Alpha-L-fucosidase (BT_3665) in Bacteroides thetaiotaomicron

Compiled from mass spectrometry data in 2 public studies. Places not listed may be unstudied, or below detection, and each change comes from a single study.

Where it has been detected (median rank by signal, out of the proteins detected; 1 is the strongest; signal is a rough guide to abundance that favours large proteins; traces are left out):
cultured cells | no. 1500 of 2200 (1 study)

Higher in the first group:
glucose-6-phosphate dehydrogenase (BT1221) deletion vs wild type, in outer membrane vesicles from cultures of Bacteroides thetaiotaomicron VPI-5482: 1.8× (n=5)
BT1221 (G6PDH) deletion vs wild type, in whole cells of Bacteroides thetaiotaomicron VPI-5482: 2.9× (n=6)
ppGpp0 in rokA deletion vs rokA deletion alone, in whole cells of Bacteroides thetaiotaomicron VPI-5482: 1.6× (n=5)